== Pseudomonas aeruginosa Catabolite repression control protein (crc) [G3XDB0] ==

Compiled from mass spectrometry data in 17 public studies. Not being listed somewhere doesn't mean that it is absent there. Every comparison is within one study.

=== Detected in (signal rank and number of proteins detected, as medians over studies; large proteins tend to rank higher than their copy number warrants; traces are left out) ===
cultured cells (Pseudomonas aeruginosa with Pseudomonas phage WCHPA-P1) — #170 of 3400 (1 study)
cultured cells — #580 of 2800 (13 studies, middle half 530 to 730)
cultured cells (Pseudomonas aeruginosa with Pseudomonas phage phiKZ) — #600 of 3000 (2 studies, 290 to 910)
intracellular in epithelial cells (Pseudomonas aeruginosa with Homo sapiens) — #1000 of 4200 (1 study)
pellicle biofilm — #1200 of 1800 (1 study)

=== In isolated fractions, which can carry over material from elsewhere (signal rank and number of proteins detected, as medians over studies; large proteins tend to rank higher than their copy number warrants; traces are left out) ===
cultured cells, extracellular vesicles — #190 of 1800 (1 study)
cultured cells, soluble fraction — #320 of 2200 (1 study)